## greA – Transcription elongation factor GreA (Transcript cleavage factor GreA), Bacteroides thetaiotaomicron

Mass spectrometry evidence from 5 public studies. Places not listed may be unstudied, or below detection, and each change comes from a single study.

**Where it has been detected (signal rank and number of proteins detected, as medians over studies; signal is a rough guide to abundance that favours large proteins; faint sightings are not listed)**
- cultured cells (Bacteroides thetaiotaomicron with Agathobacter rectalis)	#110 of 2000 (1 study)
- cultured cells	#180 of 1900 (4 studies, 88 to 300)

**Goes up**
- total membrane fraction of Bacteroides thetaiotaomicron VPI-5482 cultured anaerobically in rich medium; bamH deletion vs wild type: 2× (n=3)

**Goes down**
- Bacteroides thetaiotaomicron VPI-5482 cultures in minimal medium; soy protein vs glucose as sole carbon source: 1.7× (n=3)
- whole cells of Bacteroides thetaiotaomicron VPI-5482; ppGpp0 in rokA deletion vs rokA deletion alone: 2.3× (n=5)
- whole cells of Bacteroides thetaiotaomicron VPI-5482; rokA deletion in ppGpp0 background vs ppGpp0 alone: 2.1× (n=6)